== fau.L (40S ribosomal protein S30), Xenopus laevis ==

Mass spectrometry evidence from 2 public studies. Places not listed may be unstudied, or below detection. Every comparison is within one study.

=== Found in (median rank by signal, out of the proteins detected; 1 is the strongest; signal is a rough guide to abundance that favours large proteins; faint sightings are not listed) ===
* D11 blastomere; rank 62 of 430 (1 study)

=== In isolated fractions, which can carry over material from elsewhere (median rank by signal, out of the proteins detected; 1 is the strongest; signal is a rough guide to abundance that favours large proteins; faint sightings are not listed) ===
* D11 blastomere, aspirated subcellular portion; rank 32 of 1200 (1 study)
* egg extract, sucrose gradient fraction; rank 340 of 2000 (1 study)